**Homo sapiens ARF4 (ADP-ribosylation factor 4) (entries 1 to 242 of 1213)**

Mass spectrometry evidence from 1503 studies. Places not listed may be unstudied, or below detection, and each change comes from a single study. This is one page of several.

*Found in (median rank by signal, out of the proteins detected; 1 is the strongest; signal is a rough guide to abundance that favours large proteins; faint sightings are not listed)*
jejunal enteroids  rank 87 of 6700 (1 study)
cultured breast cell line  rank 110 of 6900 (1 study)
jejunal enterocytes  rank 100 of 6200 (1 study)
KM12SM cells  rank 110 of 6700 (1 study)
jejunal mucosa  rank 120 of 6400 (1 study)
neural stem cells  rank 150 of 8400 (2 studies, 140 to 160)
A375R cells  rank 130 of 5600 (1 study)
kidney tubular epithelial cells  rank 160 of 9200 (1 study)
iPSC-derived midbrain dopaminergic neurons  rank 150 of 6800 (2 studies, 100 to 190)
iPSC-derived endothelial cells  rank 150 of 6700 (1 study)
colon goblet cells  rank 160 of 6800 (1 study)
KM12C cells  rank 160 of 6800 (1 study)
intestinal epithelial cell monolayers  rank 140 of 5500 (1 study)
BJ fibroblasts  rank 99 of 2500 (1 study)
rectal cancer  rank 130 of 4000 (1 study)
transplanted colon organoids  rank 140 of 4700 (1 study)
cultured adipocytes  rank 160 of 6000 (1 study)
LPS141 cells  rank 170 of 6600 (1 study)
gingival fibroblasts (Homo sapiens with Human alphaherpesvirus 1)  rank 150 of 5200 (1 study)
SK-MEL-147 cells  rank 190 of 8000 (1 study)
PC-3 and PC-3M cells  rank 110 of 2600 (1 study)
LGG275 astrocytoma cells  rank 170 of 5300 (1 study)
intestinal organoid monolayers (Homo sapiens with microbial community)  rank 190 of 6300 (1 study)
EA.hy926 cells  rank 210 of 7900 (2 studies, 190 to 240)
AC16 cells  rank 200 of 6500 (2 studies, 190 to 210)
hESC-derived organoids  rank 210 of 7200 (1 study)
MKN45 cells  rank 120 of 2400 (1 study)
SW620 cells  rank 210 of 6500 (5 studies, 92 to 3600)
anterior lens capsule  rank 200 of 5500 (1 study)
iPSC-derived midbrain progenitor cells  rank 220 of 6700 (1 study)
stem cell-derived islets  rank 180 of 4700 (1 study)
tumor pericytes  rank 200 of 5600 (1 study)
pancreatic cancer cell lines  rank 170 of 3500 (1 study)
glioma stem cells  rank 240 of 7000 (3 studies, 150 to 700)
HFE145 cells  rank 140 of 2400 (1 study)
placenta barrier model  rank 250 of 7000 (1 study)
liver metastasis  rank 250 of 7000 (1 study)
hepatic progenitor cells  rank 170 of 3400 (1 study)
blood outgrowth endothelial cells  rank 280 of 8300 (1 study)
MNT-1 cells  rank 230 of 5800 (2 studies, 110 to 360)
iPSC-derived cardiac cells  rank 260 of 6800 (1 study)
cardiac endothelial cells  rank 280 of 8400 (1 study)
coronary artery smooth muscle cells  rank 190 of 3600 (2 studies, 170 to 200)
intermediate monocytes  rank 200 of 4100 (1 study)
trophectoderm-like cells  rank 290 of 8600 (1 study)
dental pulp stem cells  rank 210 of 4400 (1 study)
hepatic stellate cells  rank 250 of 6400 (1 study)
cytotrophoblast progenitor cells  rank 170 of 2900 (1 study)
enteroids  rank 260 of 6300 (1 study)
liver endothelial cells  rank 300 of 8400 (1 study)
BLM cells  rank 290 of 7700 (1 study)
RERF-LC-KJ cells  rank 190 of 3300 (1 study)
cardiac fibroblasts  rank 190 of 3200 (2 studies, 110 to 260)
HFF-1 cells  rank 230 of 4700 (4 studies, 90 to 460)
vertebral bone marrow  rank 92 of 760 (1 study)
pancreatic stellate cells  rank 220 of 4200 (1 study)
brain organoids (Homo sapiens with Oropouche virus)  rank 250 of 5200 (1 study)
meibomian gland carcinoma cells  rank 210 of 3800 (1 study)
NUGC-4 cells  rank 170 of 2300 (1 study)
cholangiocytes  rank 300 of 7500 (1 study)
neuroepithelial stem cells  rank 200 of 3200 (1 study)
hTERT-BJ-5ta fibroblasts  rank 170 of 2300 (1 study)
bone marrow mesenchymal stromal cells  rank 250 of 4800 (2 studies, 220 to 290)
SiHa cells (Homo sapiens with Human papillomavirus type 16)  rank 230 of 3900 (1 study)
HT-29 cells  rank 320 of 7500 (5 studies, 240 to 870)
NCI-H1975 cells  rank 280 of 5500 (2 studies, 150 to 400)
KGN cells  rank 240 of 4100 (3 studies, 210 to 460)
LX-2 cells  rank 330 of 7300 (2 studies, 320 to 330)
cardiac microtissue  rank 220 of 3300 (1 study)
articular chondrocytes  rank 240 of 4000 (2 studies, 240 to 250)
IMR-90 cells  rank 330 of 7500 (1 study)
dermal lymphatic endothelial cells  rank 260 of 4600 (1 study)
trophectoderm stem cells  rank 220 of 3000 (1 study)
endothelial colony forming cells  rank 360 of 8300 (1 study)
fibroblasts  rank 300 of 5700 (6 studies, 61 to 3100)
HUVEC  rank 310 of 6000 (7 studies, 120 to 420)
amnion  rank 190 of 2100 (1 study)
HFF-1 cells (Homo sapiens with Monkeypox virus)  rank 220 of 3000 (1 study)
SW1463 cells  rank 390 of 8600 (1 study)
MRC-5 cells (Homo sapiens with Simian adenovirus Y25 with Severe acute respiratory syndrome coronavirus 2)  rank 320 of 5900 (1 study)
WI-38 cells  rank 210 of 2500 (1 study)
trigeminal ganglion  rank 200 of 2300 (1 study)
SK-MEL-2 cells  rank 340 of 6600 (1 study)
brain endothelial cells  rank 400 of 8500 (1 study)
lymphoma cell lines  rank 420 of 9100 (1 study)
Hs 578T cells  rank 330 of 5600 (2 studies, 320 to 340)
dermal fibroblasts  rank 330 of 5300 (10 studies, middle half 180 to 540)
aortic endothelial cells  rank 350 of 6100 (2 studies, 260 to 450)
A2780 cells  rank 390 of 7300 (3 studies, 300 to 940)
143B cells  rank 300 of 4500 (1 study)
pancreatic β-like cell spheroids  rank 220 of 2400 (1 study)
myospheres  rank 230 of 2500 (1 study)
imBMEP-A cells  rank 270 of 3500 (1 study)
intrahepatic cholangiocarcinoma cell lines  rank 240 of 2700 (1 study)
RPE1 cells  rank 250 of 3000 (6 studies, 120 to 1600)
skin fibroblasts  rank 310 of 4100 (8 studies, middle half 89 to 810)
adrenal gland  rank 380 of 6300 (3 studies, 170 to 1200)
liver sinusoidal endothelial cells  rank 400 of 6800 (1 study)
myotubes  rank 240 of 2500 (3 studies, 190 to 750)
MEG-01 cells  rank 420 of 7300 (2 studies, 380 to 460)
kidney endothelial cells  rank 460 of 8500 (1 study)
lung endothelial cells  rank 460 of 8500 (1 study)
ARPE-19 cells  rank 400 of 6600 (2 studies, 250 to 560)
NCI-H838 cells  rank 280 of 3100 (1 study)
temporal lobe  rank 310 of 3800 (1 study)
hepatocyte-like cells  rank 290 of 3300 (1 study)
bone marrow stromal stem cells  rank 310 of 3700 (1 study)
iPSC-derived cortical neurons  rank 380 of 5500 (2 studies, 360 to 390)
maternal-fetal contact region  rank 180 of 1200 (1 study)
iPSC-derived neurons  rank 420 of 6800 (6 studies, 150 to 700)
colorectal adenoma  rank 370 of 5200 (2 studies, 350 to 400)
low-grade serous ovarian cancer cells  rank 300 of 3400 (1 study)
duodenum  rank 190 of 1300 (2 studies)
differentiated neural progenitor cells  rank 400 of 5900 (1 study)
ovarian tumor  rank 450 of 7300 (3 studies, 410 to 660)
WPMY-1 cells  rank 290 of 3100 (1 study)
adipose-derived stem cells  rank 290 of 3100 (1 study)
menstrual blood-derived mesenchymal stem cells  rank 190 of 1300 (1 study)
endometrium  rank 330 of 4000 (1 study)
SCC61 cells  rank 310 of 3300 (1 study)
lung alveoli  rank 220 of 1700 (1 study)
femoral artery  rank 320 of 3600 (1 study)
olfactory mucosa  rank 310 of 3300 (1 study)
synovial fibroblasts  rank 250 of 2200 (3 studies, 120 to 1100)
differentiated neurons  rank 310 of 3200 (1 study)
SW480 cells  rank 440 of 6500 (9 studies, middle half 160 to 940)
brown adipocytes  rank 300 of 3100 (1 study)
skeletal muscle myotubes  rank 320 of 3400 (2 studies, 71 to 570)
colon cancer cells  rank 430 of 6100 (1 study)
bone marrow mesenchymal progenitor cells  rank 330 of 3500 (1 study)
prostate cancer organoids  rank 470 of 7100 (1 study)
mature scar  rank 210 of 1400 (1 study)
exocrine pancreas  rank 430 of 5800 (2 studies, 280 to 580)
pancreas  rank 340 of 3600 (6 studies, 240 to 1400)
BT-20 cells  rank 440 of 6000 (2 studies, 400 to 480)
SQ20B cells  rank 320 of 3200 (1 study)
BJ-5ta cells  rank 460 of 6400 (1 study)
gastric cancer cell lines  rank 490 of 7500 (1 study)
PSN1 cells  rank 540 of 8900 (1 study)
IMR-32 cells  rank 330 of 3200 (1 study)
hematopoietic stem cells  rank 340 of 3500 (1 study)
MDA-MB-415 cells  rank 370 of 4000 (1 study)
HPNE cells  rank 300 of 2600 (2 studies, 95 to 500)
SK-BR-3 cells  rank 440 of 5600 (3 studies, 160 to 1200)
kidney tubulointerstitium  rank 480 of 6800 (1 study)
granulosa cells  rank 370 of 4000 (4 studies, 180 to 460)
skin-derived mast cells  rank 380 of 4100 (1 study)
OVCAR-8 cells  rank 460 of 6000 (3 studies, 260 to 1900)
CHLA-266 cells  rank 310 of 2700 (1 study)
iPSC-derived myoblasts  rank 450 of 5700 (1 study)
epiretinal membrane  rank 200 of 1200 (1 study)
hepatocyte spheroids  rank 340 of 3200 (3 studies, 310 to 480)
MRC-5 cells  rank 350 of 3500 (3 studies, 120 to 370)
melanoma  rank 510 of 7300 (3 studies, 350 to 1000)
iPSC-derived skeletal muscle cells  rank 200 of 1200 (1 study)
proximal tubular epithelial cells  rank 480 of 6400 (1 study)
Huh1 cells  rank 470 of 5900 (2 studies, 440 to 500)
ECRF24 cells  rank 350 of 3300 (1 study)
podocytes  rank 320 of 2700 (2 studies, 180 to 460)
olfactory neuroepithelial cells  rank 330 of 2900 (1 study)
DU145 cells  rank 480 of 6200 (2 studies, 110 to 860)
sperm  rank 390 of 4000 (7 studies, 140 to 1100)
HFF-1 cells (Homo sapiens with Human betaherpesvirus 5)  rank 440 of 5100 (1 study)
NCH82 cells  rank 320 of 2600 (1 study)
colorectal tumor  rank 400 of 4000 (5 studies, 120 to 770)
WM239A cells  rank 530 of 7200 (1 study)
head and neck squamous cell carcinoma tumor  rank 600 of 9200 (1 study)
LUHMES cells  rank 430 of 4700 (2 studies, 340 to 520)
limbal epithelial stem cells  rank 400 of 4100 (1 study)
JSQ-3 cells  rank 360 of 3300 (1 study)
cortical plate  rank 320 of 2600 (1 study)
PC-3 cells  rank 490 of 5800 (10 studies, middle half 340 to 580)
iPSC-derived podocytes  rank 370 of 3400 (1 study)
microglia  rank 550 of 7200 (1 study)
MCF7-TR cells  rank 360 of 3100 (1 study)
HepG2 cells  rank 490 of 5800 (21 studies, middle half 230 to 830)
MOLM-13 cells  rank 490 of 5800 (3 studies, 490 to 1500)
pancreatic islets  rank 440 of 4700 (3 studies, 410 to 760)
induced neurons  rank 500 of 5900 (5 studies, 210 to 1800)
iPSC-derived astrocytes  rank 540 of 6800 (4 studies, 260 to 1400)
induced hepatocytes  rank 500 of 5900 (1 study)
patient-derived tumoroids  rank 530 of 6600 (1 study)
ABC-1 cells  rank 380 of 3300 (1 study)
SGBS preadipocytes  rank 340 of 2600 (1 study)
DKFZ-BT66 cells  rank 500 of 5700 (1 study)
Caco-2 cells  rank 450 of 4500 (7 studies, 120 to 1700)
bone marrow stromal cells  rank 360 of 2800 (2 studies, 300 to 410)
aortic valve  rank 420 of 3800 (1 study)
LS180 cells  rank 700 of 11000 (1 study)
OMM2.5 cells  rank 390 of 3400 (1 study)
A431/CCKBR cells  rank 400 of 3500 (1 study)
CaOV3 cells  rank 490 of 5000 (1 study)
iPS cells  rank 400 of 3400 (5 studies, 320 to 530)
SiHa cells  rank 260 of 1400 (1 study)
honeycomb cyst airway  rank 410 of 3500 (1 study)
exocrine pancreas parenchyma  rank 340 of 2500 (1 study)
NCI-H2030 cells  rank 520 of 5600 (2 studies, 340 to 700)
endometrial organoids  rank 230 of 1100 (1 study)
LS174T cells  rank 480 of 4700 (2 studies, 340 to 620)
adipocytes  rank 430 of 3700 (2 studies, 120 to 740)
umbilical vein endothelial cells  rank 450 of 4100 (6 studies, 220 to 880)
D283 Med cells  rank 690 of 9600 (1 study)
fibroblastic foci  rank 310 of 2000 (2 studies, 110 to 520)
A375 cells  rank 530 of 5600 (16 studies, middle half 340 to 750)
RCC4 cells  rank 560 of 6300 (1 study)
NT2 cells  rank 550 of 6100 (2 studies, 200 to 910)
embryonic stem cells  rank 600 of 7200 (5 studies, 320 to 3500)
Panc-1 cells  rank 520 of 5300 (7 studies, 320 to 1000)
colon  rank 470 of 4300 (8 studies, middle half 370 to 520)
MelJuSo cells  rank 510 of 5000 (2 studies, 490 to 530)
Hs 766T cells  rank 360 of 2400 (2 studies, 270 to 440)
DAOY cells  rank 560 of 5900 (2 studies, 210 to 920)
sputum  rank 350 of 2200 (2 studies, 250 to 450)
HMEC-1 cells  rank 430 of 3300 (1 study)
LN-18 cells  rank 360 of 2300 (1 study)
platelets  rank 420 of 3100 (7 studies, 250 to 1100)
SK-HEP-1 cells  rank 450 of 3600 (1 study)
esophagus  rank 440 of 3400 (5 studies, 140 to 2200)
iPSC-derived dopaminergic neurons  rank 710 of 8800 (1 study)
H1299 cells  rank 640 of 7300 (3 studies, 320 to 880)
parietal cortex  rank 460 of 3700 (1 study)
OECM-1 cells  rank 620 of 6700 (1 study)
monocyte-derived mature dendritic cells (Homo sapiens with Human alphaherpesvirus 2)  rank 470 of 3900 (1 study)
HFFF2 cells  rank 620 of 6700 (1 study)
Huh7 cells  rank 630 of 6900 (13 studies, middle half 470 to 1400)
valve interstitial cells  rank 660 of 7600 (1 study)
MCF10A cells  rank 570 of 5600 (9 studies, middle half 510 to 1000)
SK-MEL-28 cells  rank 640 of 7000 (2 studies, 420 to 860)
cerebral organoids  rank 560 of 5400 (9 studies, middle half 260 to 990)
brainstem  rank 490 of 4000 (1 study)
LM3 cells  rank 560 of 5300 (1 study)
U-87 MG cells  rank 550 of 5200 (4 studies, 440 to 800)
GAMG cells  rank 650 of 7000 (2 studies, 440 to 850)
JHOC-5 cells  rank 640 of 6900 (2 studies, 540 to 740)
pancreatic tumor epithelium  rank 440 of 3200 (1 study)
Purkinje cells  rank 450 of 3400 (1 study)
TIG-3 cells  rank 640 of 6700 (1 study)
H441 cells  rank 680 of 7600 (3 studies, 260 to 810)
liver microtissues  rank 280 of 1300 (1 study)
A549 cells (Homo sapiens with Simian adenovirus Y25 with Severe acute respiratory syndrome coronavirus 2)  rank 630 of 6400 (1 study)
CD4+ CAR-T cells  rank 570 of 5100 (1 study)
brain microvascular endothelial cells  rank 560 of 4900 (5 studies, 330 to 750)